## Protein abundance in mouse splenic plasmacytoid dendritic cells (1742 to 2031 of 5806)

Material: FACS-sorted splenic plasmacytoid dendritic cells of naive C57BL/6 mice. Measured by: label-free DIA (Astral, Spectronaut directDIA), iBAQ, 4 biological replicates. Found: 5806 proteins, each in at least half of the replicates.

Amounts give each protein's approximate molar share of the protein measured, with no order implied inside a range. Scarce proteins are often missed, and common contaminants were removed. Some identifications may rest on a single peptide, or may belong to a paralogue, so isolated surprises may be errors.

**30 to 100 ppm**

| gene name | accession | protein name |
| --- | --- | --- |
| Abcd1 | P48410 | ATP-binding cassette sub-family D member 1 |
| Abhd6 | Q8R2Y0 | Monoacylglycerol lipase ABHD6 |
| Acad8 | Q9D7B6 | Isobutyryl-CoA dehydrogenase, mitochondrial |
| Acbd3 | Q8BMP6 | Golgi resident protein GCP60 |
| Add1 | Q9QYC0 | Alpha-adducin |
| Akr1e2 | Q9DCT1 | 1,5-anhydro-D-fructose reductase |
| Aldh16a1 | Q571I9 | Aldehyde dehydrogenase family 16 member A1 |
| Aldh3b1 | Q80VQ0 | Aldehyde dehydrogenase family 3 member B1 |
| Aldh6a1 | Q9EQ20 | Methylmalonate-semialdehyde/malonate-semialdehyde dehydrogenase [acylating], mitochondrial |
| Aldoc | P05063 | Fructose-bisphosphate aldolase C |
| Anxa3 | O35639 | Annexin A3 |
| Ap1s1 | P61967 | AP-1 complex subunit sigma-1A |
| Ap2a2 | P17427 | AP-2 complex subunit alpha-2 |
| Ap3m1 | Q9JKC8 | AP-3 complex subunit mu-1 |
| Arhgap15 | Q811M1 | Rho GTPase-activating protein 15 |
| Arhgap9 | Q8QZW8 | Q8Rho GTPase activating protein 9 |
| Arhgef7 | Q9ES28 | Rho guanine nucleotide exchange factor 7 |
| Arl6ip4 | Q9JM93 | ADP-ribosylation factor-like protein 6-interacting protein 4 |
| Arl8b | Q9CQW2 | ADP-ribosylation factor-like protein 8B |
| Asf1a | Q9CQE6 | Histone chaperone ASF1A |
| Atad1 | Q9D5T0 | Outer mitochondrial transmembrane helix translocase |
| Atad3a | Q925I1 | ATPase family AAA domain-containing protein 3A |
| Atf1 | P81269 | Cyclic AMP-dependent transcription factor ATF-1 |
| Atp13a1 | Q9EPE9 | Endoplasmic reticulum transmembrane helix translocase |
| Atp1b3 | P97370 | Sodium/potassium-transporting ATPase subunit beta-3 |
| Atp6v1h | Q8BVE3 | V-type proton ATPase subunit H |
| Basp1 | Q91XV3 | Brain acid soluble protein 1 |
| Bax | Q07813 | Apoptosis regulator BAX |
| Bcl7c | O08664 | B-cell CLL/lymphoma 7 protein family member C |
| Blnk | Q9QUN3 | B-cell linker protein |
| Bloc1s1 | O55102 | Biogenesis of lysosome-related organelles complex 1 subunit 1 |
| Bnip1 | Q6QD59 | Vesicle transport protein SEC20 |
| Borcs5 | Q9D920 | BLOC-1-related complex subunit 5 |
| Brd4 | Q9ESU6 | Bromodomain-containing protein 4 |
| Brix1 | Q9DCA5 | Ribosome biogenesis protein BRX1 homolog |
| Brox | Q8K2Q7 | BRO1 domain-containing protein BROX |
| Bzw2 | Q91VK1 | eIF5-mimic protein 1 |
| Camk1d | Q8BW96 | Calcium/calmodulin-dependent protein kinase type 1D |
| Ccdc86 | Q9JJ89 | Coiled-coil domain-containing protein 86 |
| Ccdc9 | Q8VC31 | Coiled-coil domain-containing protein 9 |
| Cd209d | Q91ZW8 | CD209 antigen-like protein D |
| Cd2bp2 | Q9CWK3 | CD2 antigen cytoplasmic tail-binding protein 2 |
| Cd36 | Q08857 | Platelet glycoprotein 4 |
| Cdk5rap3 | Q99LM2 | CDK5 regulatory subunit-associated protein 3 |
| Cdk6 | Q64261 | Cyclin-dependent kinase 6 |
| Cela3b | Q9CQ52 | Chymotrypsin-like elastase family member 3B |
| Celf1 | P28659 | CUGBP Elav-like family member 1 |
| Cisd2 | Q9CQB5 | CDGSH iron-sulfur domain-containing protein 2 |
| Clybl | Q8R4N0 | Citramalyl-CoA lyase, mitochondrial |
| Cmtr1 | Q9DBC3 | Cap-specific mRNA (nucleoside-2'-O-)-methyltransferase 1 |
| Cops3 | O88543 | COP9 signalosome complex subunit 3 |
| Cops5 | O35864 | COP9 signalosome complex subunit 5 |
| Cox20 | Q9D7J4 | Cytochrome c oxidase assembly protein COX20, mitochondrial |
| Cpa1 | Q7TPZ8 | Carboxypeptidase A1 |
| Cpsf2 | O35218 | Cleavage and polyadenylation specificity factor subunit 2 |
| Cpsf4 | Q8BQZ5 | Cleavage and polyadenylation specificity factor subunit 4 |
| Cpt2 | P52825 | Carnitine O-palmitoyltransferase 2, mitochondrial |
| Csde1 | Q91W50 | Cold shock domain-containing protein E1 |
| Csnk1a1 | Q8BK63 | Casein kinase I isoform alpha |
| Csnk2a2 | O54833 | Casein kinase II subunit alpha' |
| Cstb | Q62426 | Cystatin-B |
| Cstf3 | Q99LI7 | Cleavage stimulation factor subunit 3 |
| Ctcf | Q61164 | Transcriptional repressor CTCF |
| Cul3 | Q9JLV5 | Cullin-3 |
| Cul5 | Q9D5V5 | Cullin-5 |
| Cutc | Q9D8X1 | Copper homeostasis protein cutC homolog |
| Dcaf7 | P61963 | DDB1- and CUL4-associated factor 7 |
| Dennd4b | Q3U1Y4 | DENN domain-containing protein 4B |
| Dglucy | Q8BH86 | D-glutamate cyclase, mitochondrial |
| Dis3 | Q9CSH3 | Exosome complex exonuclease RRP44 |
| Dmap1 | Q9JI44 | DNA methyltransferase 1-associated protein 1 |
| Dnajb6 | O54946 | DnaJ homolog subfamily B member 6 |
| Dpysl3 | Q62188 | Dihydropyrimidinase-related protein 3 |
| Dtymk | P97930 | Thymidylate kinase |
| Dut | Q9CQ43 | Deoxyuridine 5'-triphosphate nucleotidohydrolase |
| Eef1e1 | Q9D1M4 | Eukaryotic translation elongation factor 1 epsilon-1 |
| Eefsec | Q9JHW4 | Selenocysteine-specific elongation factor |
| Eif2a | Q8BJW6 | Eukaryotic translation initiation factor 2A |
| Eif4g2 | Q62448 | Eukaryotic translation initiation factor 4 gamma 2 |
| Epsti1 | Q8VDI1 | Epithelial-stromal interaction protein 1 |
| Erp27 | Q9D8U3 | Endoplasmic reticulum resident protein 27 |
| Exosc1 | Q9DAA6 | Exosome complex component CSL4 |
| Exosc2 | Q8VBV3 | Exosome complex component RRP4 |
| Exosc3 | Q7TQK4 | Exosome complex component RRP40 |
| Exosc4 | Q921I9 | Exosome complex component RRP41 |
| Exosc7 | Q9D0M0 | Exosome complex exonuclease RRP42 |
| Exosc8 | Q9D753 | Exosome complex component RRP43 |
| Fadd | Q61160 | FAS-associated death domain protein |
| FAM120A | Q6A0A9 | Constitutive coactivator of PPAR-gamma-like protein 1 |
| Fam136a | Q9CR98 | Protein FAM136A |
| Fam162a | Q9D6U8 | Protein FAM162A |
| Fam50a | Q9WV03 | Protein FAM50A |
| Fbxo6 | Q9QZN4 | F-box only protein 6 |
| Fkbp11 | Q9D1M7 | Peptidyl-prolyl cis-trans isomerase FKBP11 |
| Fkbp15 | Q6P9Q6 | FK506-binding protein 15 |
| Fkbp8 | O35465 | Peptidyl-prolyl cis-trans isomerase FKBP8 |
| Fn3krp | Q8K274 | Ketosamine-3-kinase |
| Gale | Q8R059 | UDP-glucose 4-epimerase |
| Galk2 | Q68FH4 | N-acetylgalactosamine kinase |
| Galt | Q03249 | Galactose-1-phosphate uridylyltransferase |
| Gbp6 | A0A0G2JDV3 | Guanylate-binding protein 6 |
| Gmds | Q8K0C9 | GDP-mannose 4,6 dehydratase |
| Gna11 | P21278 | Guanine nucleotide-binding protein subunit alpha-11 |
| Gnpda2 | Q9CRC9 | Glucosamine-6-phosphate deaminase 2 |
| Gspt2 | Q149F3 | Eukaryotic peptide chain release factor GTP-binding subunit ERF3B |
| Gtpbp1 | O08582 | GTP-binding protein 1 |
| Guk1 | Q64520 | Guanylate kinase |
| Gusb | P12265 | Beta-glucuronidase |
| Gvin1 | Q80SU7 | Interferon-induced very large GTPase 1 |
| Hacd3 | Q8K2C9 | Very-long-chain (3R)-3-hydroxyacyl-CoA dehydratase 3 |
| Hagh | Q99KB8 | Hydroxyacylglutathione hydrolase, mitochondrial |
| Hibadh | Q99L13 | 3-hydroxyisobutyrate dehydrogenase, mitochondrial |
| Hint1 | P70349 | Adenosine 5'-monophosphoramidase HINT1 |
| Hsd17b13 | Q8VCR2 | 17-beta-hydroxysteroid dehydrogenase 13 |
| Hspa14 | Q99M31 | Heat shock 70 kDa protein 14 |
| Hspa1b | P17879 | Heat shock 70 kDa protein 1B |
| Iars2 | Q8BIJ6 | Isoleucine--tRNA ligase, mitochondrial |
| Igtp | Q9DCE9 | Immunity-related GTPase family M protein 3 |
| Ilkap | Q8R0F6 | Integrin-linked kinase-associated serine/threonine phosphatase 2C |
| Inpp4a | Q9EPW0 | Inositol polyphosphate-4-phosphatase type I A |
| Ipo9 | Q91YE6 | Importin-9 |
| Irf5 | P56477 | Interferon regulatory factor 5 |
| Itgb1 | P09055 | Integrin beta-1 |
| Jchain | P01592 | Immunoglobulin J chain |
| Kpna3 | O35344 | Importin subunit alpha-4 |
| Lamtor1 | Q9CQ22 | Ragulator complex protein LAMTOR1 |
| Lancl1 | O89112 | Glutathione S-transferase LANCL1 |
| Larp7 | Q05CL8 | La-related protein 7 |
| Lars1 | Q8BMJ2 | Leucine--tRNA ligase, cytoplasmic |
| Lgmn | O89017 | Legumain |
| Limd2 | Q8BGB5 | LIM domain-containing protein 2 |
| Lnpep | Q8C129 | Leucyl-cystinyl aminopeptidase |
| Lrch4 | Q921G6 | Leucine-rich repeat and calponin homology domain-containing protein 4 |
| Lsm12 | Q9D0R8 | Protein LSM12 |
| Lxn | P70202 | Latexin |
| Ly6c2 | P0CW03 | Lymphocyte antigen 6C2 |
| Lyar | Q08288 | Cell growth-regulating nucleolar protein |
| Lyz1 | P17897 | Lysozyme C-1 |
| Macroh2a2 | Q8CCK0 | Core histone macro-H2A.2 |
| Man2b1 | O09159 | Lysosomal alpha-mannosidase |
| Mapk9 | Q9WTU6 | Mitogen-activated protein kinase 9 |
| Mapkapk2 | P49138 | MAP kinase-activated protein kinase 2 |
| Mapkapk3 | Q3UMW7 | MAP kinase-activated protein kinase 3 |
| Mcm5 | P49718 | DNA replication licensing factor MCM5 |
| Mcm7 | Q61881 | DNA replication licensing factor MCM7 |
| Mctp2 | Q5RJH2 | Multiple C2 and transmembrane domain-containing protein 2 |
| Mff | Q6PCP5 | Mitochondrial fission factor |
| Mphosph6 | Q9D1Q1 | M-phase phosphoprotein 6 |
| Mpp1 | P70290 | 55 kDa erythrocyte membrane protein |
| Mpst | Q99J99 | 3-mercaptopyruvate sulfurtransferase |
| Mrgbp | Q9DAT2 | MRG/MORF4L-binding protein |
| Mrpl12 | Q9DB15 | Large ribosomal subunit protein bL12m |
| Mrps23 | Q8VE22 | Small ribosomal subunit protein mS23 |
| Mrrf | Q9D6S7 | Ribosome-recycling factor, mitochondrial |
| Mrto4 | Q9D0I8 | mRNA turnover protein 4 homolog |
| Ms4a1 | P19437 | B-lymphocyte antigen CD20 |
| Msh2 | P43247 | DNA mismatch repair protein Msh2 |
| Nagk | Q9QZ08 | N-acetyl-D-glucosamine kinase |
| Napg | Q9CWZ7 | Gamma-soluble NSF attachment protein |
| Ncbp1 | Q3UYV9 | Nuclear cap-binding protein subunit 1 |
| Nccrp1 | G3X9C2 | F-box only protein 50 |
| Ncf4 | P97369 | Neutrophil cytosol factor 4 |
| Ncln | Q8VCM8 | BOS complex subunit NCLN |
| Ncoa5 | Q91W39 | Nuclear receptor coactivator 5 |
| Ndufa4 | Q62425 | Cytochrome c oxidase subunit NDUFA4 |
| Ndufaf2 | Q59J78 | NADH dehydrogenase [ubiquinone] 1 alpha subcomplex assembly factor 2 |
| Nipsnap1 | O55125 | Protein NipSnap homolog 1 |
| Nit1 | Q8VDK1 | Deaminated glutathione amidase |
| Nme4 | Q9WV84 | Nucleoside diphosphate kinase, mitochondrial |
| Nomo1 | Q6GQT9 | BOS complex subunit NOMO1 |
| Nqo2 | Q9JI75 | Ribosyldihydronicotinamide dehydrogenase [quinone] |
| Nras | P08556 | GTPase NRas |
| Nrdc | Q8BHG1 | Nardilysin |
| Ntpcr | Q9CQA9 | Cancer-related nucleoside-triphosphatase homolog |
| Nucb1 | Q02819 | Nucleobindin-1 |
| Nup50 | Q9JIH2 | Nuclear pore complex protein Nup50 |
| Oard1 | Q8R5F3 | ADP-ribose glycohydrolase OARD1 |
| Opa1 | P58281 | Dynamin-like GTPase OPA1, mitochondrial |
| Osgep | Q8BWU5 | tRNA N6-adenosine threonylcarbamoyltransferase |
| Pacsin2 | Q9WVE8 | Protein kinase C and casein kinase substrate in neurons protein 2 |
| Pafah1b2 | Q61206 | Platelet-activating factor acetylhydrolase IB subunit alpha2 |
| Paip1 | Q8VE62 | Polyadenylate-binding protein-interacting protein 1 |
| Paip2 | Q9D6V8 | Polyadenylate-binding protein-interacting protein 2 |
| Papola | Q61183 | Poly(A) polymerase alpha |
| Parn | Q8VDG3 | Poly(A)-specific ribonuclease PARN |
| Pcyox1 | Q9CQF9 | Prenylcysteine oxidase 1 |
| Pcyt2 | Q922E4 | Ethanolamine-phosphate cytidylyltransferase |
| Pdcl3 | Q8BVF2 | Phosducin-like protein 3 |
| Pef1 | Q8BFY6 | Peflin |
| Pf4 | Q9Z126 | Platelet factor 4 |
| Pin1 | Q9QUR7 | Peptidyl-prolyl cis-trans isomerase NIMA-interacting 1 |
| Pip4k2c | Q91XU3 | Phosphatidylinositol 5-phosphate 4-kinase type-2 gamma |
| Pmpca | Q9DC61 | Mitochondrial-processing peptidase subunit alpha |
| Pold1 | P52431 | DNA polymerase delta catalytic subunit |
| Pold2 | O35654 | DNA polymerase delta subunit 2 |
| Polr2h | Q923G2 | DNA-directed RNA polymerases I, II, and III subunit RPABC3 |
| Polr2i | P60898 | DNA-directed RNA polymerase II subunit RPB9 |
| Polr2k | Q63871 | DNA-directed RNA polymerases I, II, and III subunit RPABC4 |
| Ppig | A2AR02 | Peptidyl-prolyl cis-trans isomerase G |
| Ppme1 | Q8BVQ5 | Protein phosphatase methylesterase 1 |
| Ppp4c | P97470 | Serine/threonine-protein phosphatase 4 catalytic subunit |
| Prcp | Q7TMR0 | Lysosomal Pro-X carboxypeptidase |
| Prpf3 | Q922U1 | U4/U6 small nuclear ribonucleoprotein Prp3 |
| Prpf6 | Q91YR7 | Pre-mRNA-processing factor 6 |
| Psmb5 | O55234 | Proteasome subunit beta type-5 |
| Psmb6 | Q60692 | Proteasome subunit beta type-6 |
| Psme3ip1 | Q91WE2 | PSME3-interacting protein |
| Ptgr3 | Q8BGC4 | Prostaglandin reductase-3 |
| Pygm | Q9WUB3 | Glycogen phosphorylase, muscle form |
| Q9CRC3 | Q9CRC3 | UPF0235 protein C15orf40 homolog |
| Rab32 | Q9CZE3 | Ras-related protein Rab-32 |
| Rab43 | Q8CG50 | Ras-related protein Rab-43 |
| Rae1 | Q8C570 | mRNA export factor |
| Rap1gds1 | E9Q912 | Rap1 GTPase-GDP dissociation stimulator 1 |
| Rap2c | Q8BU31 | Ras-related protein Rap-2c |
| Rbm12 | Q8R4X3 | RNA-binding protein 12 |
| Rbm42 | Q91V81 | RNA-binding protein 42 |
| Rfc3 | Q8R323 | Replication factor C subunit 3 |
| Rgs18 | Q99PG4 | Regulator of G-protein signaling 18 |
| Rp2 | Q9EPK2 | Protein XRP2 |
| Rpl7l1 | Q9D8M4 | Large ribosomal subunit protein uL30-like 1 |
| Rpp30 | O88796 | Ribonuclease P protein subunit p30 |
| Rragc | Q99K70 | Ras-related GTP-binding protein C |
| Rrp9 | Q91WM3 | U3 small nucleolar RNA-interacting protein 2 |
| Rrs1 | Q9CYH6 | Ribosome biogenesis regulatory protein homolog |
| Rtn4 | Q99P72 | Reticulon-4 |
| Rwdd1 | Q9CQK7 | RWD domain-containing protein 1 |
| Sar1a | P36536 | Small COPII coat GTPase SAR1A |
| Scamp2 | Q9ERN0 | Secretory carrier-associated membrane protein 2 |
| Scarb2 | O35114 | Lysosome membrane protein 2 |
| Sdcbp | O08992 | Syntenin-1 |
| Sdhc | Q9CZB0 | Succinate dehydrogenase cytochrome b560 subunit, mitochondrial |
| Selenbp1 | P17563 | Methanethiol oxidase |
| Selenof | Q9ERR7 | Selenoprotein F |
| Sf3b5 | Q923D4 | Splicing factor 3B subunit 5 |
| Sfn | O70456 | 14-3-3 protein sigma |
| Sh3bp1 | P55194 | SH3 domain-binding protein 1 |
| Shmt1 | P50431 | Serine hydroxymethyltransferase, cytosolic |
| Sipa1 | P46062 | Signal-induced proliferation-associated protein 1 |
| Sirpa | P97797 | Tyrosine-protein phosphatase non-receptor type substrate 1 |
| Slk | O54988 | STE20-like serine/threonine-protein kinase |
| Sltm | Q8CH25 | SAFB-like transcription modulator |
| Snapin | Q9Z266 | SNARE-associated protein Snapin |
| Snf8 | Q9CZ28 | Vacuolar-sorting protein SNF8 |
| Sord | Q64442 | Sorbitol dehydrogenase |
| Srsf9 | Q9D0B0 | Serine/arginine-rich splicing factor 9 |
| Stim1 | P70302 | Stromal interaction molecule 1 |
| Stk17b | Q8BG48 | Serine/threonine-protein kinase 17B |
| Stom | P54116 | Stomatin |
| Strn | O55106 | Striatin |
| Syap1 | Q9D5V6 | Synapse-associated protein 1 |
| Tbc1d15 | Q9CXF4 | TBC1 domain family member 15 |
| Tbl1xr1 | Q8BHJ5 | F-box-like/WD repeat-containing protein TBL1XR1 |
| Tbl2 | Q9R099 | Transducin beta-like protein 2 |
| Tex2 | Q6ZPJ0 | Testis-expressed protein 2 |
| Tf | Q921I1 | Serotransferrin |
| Tfrc | Q62351 | Transferrin receptor protein 1 |
| Thop1 | Q8C1A5 | Thimet oligopeptidase |
| Thyn1 | Q91YJ3 | Thymocyte nuclear protein 1 |
| Tmem263 | Q9DAM7 | Transmembrane protein 263 |
| Tmem33 | Q9CR67 | Transmembrane protein 33 |
| Tmt1a | Q8C6B0 | Q8C6Methyltransferase like 7A1 |
| Tomm22 | Q9CPQ3 | Mitochondrial import receptor subunit TOM22 homolog |
| Tpp2 | Q64514 | Tripeptidyl-peptidase 2 |
| Tpr | F6ZDS4 | Nucleoprotein TPR |
| Tprg1l | Q9DBS2 | Tumor protein p63-regulated gene 1-like protein |
| Tradd | Q3U0V2 | Tumor necrosis factor receptor type 1-associated DEATH domain protein |
| Tram1 | Q91V04 | Translocating chain-associated membrane protein 1 |
| Trappc2l | Q9JME7 | Trafficking protein particle complex subunit 2-like protein |
| Trim25 | Q61510 | E3 ubiquitin/ISG15 ligase TRIM25 |
| Trnt1 | Q8K1J6 | CCA tRNA nucleotidyltransferase 1, mitochondrial |
| Tsfm | Q9CZR8 | Elongation factor Ts, mitochondrial |
| Tuba3a | P05214 | Tubulin alpha-3 chain |
| Uba5 | Q8VE47 | Ubiquitin-like modifier-activating enzyme 5 |
| Uba6 | Q8C7R4 | Ubiquitin-like modifier-activating enzyme 6 |
| Uba7 | Q9DBK7 | Ubiquitin-like modifier-activating enzyme 7 |
| Ubap2l | Q80X50 | Ubiquitin-associated protein 2-like |
| Ube2h | P62257 | Ubiquitin-conjugating enzyme E2 H |
| Ubfd1 | Q78JW9 | Ubiquitin domain-containing protein UBFD1 |
| Ubl4a | P21126 | Ubiquitin-like protein 4A |
| Ublcp1 | Q8BGR9 | Ubiquitin-like domain-containing CTD phosphatase 1 |
| Ubxn6 | Q99PL6 | UBX domain-containing protein 6 |
| Vamp7 | P70280 | Vesicle-associated membrane protein 7 |
| Vps26c | O35075 | Vacuolar protein sorting-associated protein 26C |
| Vps36 | Q91XD6 | Vacuolar protein-sorting-associated protein 36 |
| Wdfy4 | E9Q2M9 | WD repeat- and FYVE domain-containing protein 4 |
| Wdr77 | Q99J09 | Methylosome protein WDR77 |
| Zc3h15 | Q3TIV5 | Zinc finger CCCH domain-containing protein 15 |
| Zmat2 | Q9CPW7 | Zinc finger matrin-type protein 2 |
| Znf512 | Q69Z99 | Zinc finger protein 512 |